Detergent-insoluble RNA-binding proteins and amyloid beta in human dorsolateral prefrontal cortex: asymptomatic Alzheimer's disease versus controls

The sarkosyl-insoluble fraction of post-mortem dorsolateral prefrontal cortex was compared between people with asymptomatic Alzheimer's disease, who had amyloid plaques at autopsy but no dementia, and cognitively normal controls. A targeted mass spectrometry panel measured several hundred RNA-binding proteins, together with tau, APP and amyloid-beta peptides. Aggregation of the spliceosomal protein U1-70K had previously been reported even at this preclinical stage.

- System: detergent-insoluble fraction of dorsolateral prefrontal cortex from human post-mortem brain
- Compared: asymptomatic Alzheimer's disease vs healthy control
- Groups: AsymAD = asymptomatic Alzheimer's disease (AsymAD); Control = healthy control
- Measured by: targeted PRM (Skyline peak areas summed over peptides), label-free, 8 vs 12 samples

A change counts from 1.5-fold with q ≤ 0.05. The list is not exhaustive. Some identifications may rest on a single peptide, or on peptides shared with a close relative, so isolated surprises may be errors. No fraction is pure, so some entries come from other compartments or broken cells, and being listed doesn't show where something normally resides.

Of 390 proteins tested, 4 were higher and none lower in “AsymAD” than in “Control”.

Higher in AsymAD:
gene	protein_name	fold	same_direction_in
ABETA38		64x	8/8
ABETA40		63x	8/8
ABETA42		58x	8/8
SNRNP70	U1 small nuclear ribonucleoprotein 70 kDa	2.7x	7/8

Insoluble amyloid-beta peptides rise sharply in asymptomatic cases, as expected from their plaque pathology, and U1-70K (SNRNP70) is also higher. Tau is not among the proteins that differ, which fits tangle pathology arising later in the disease than amyloid.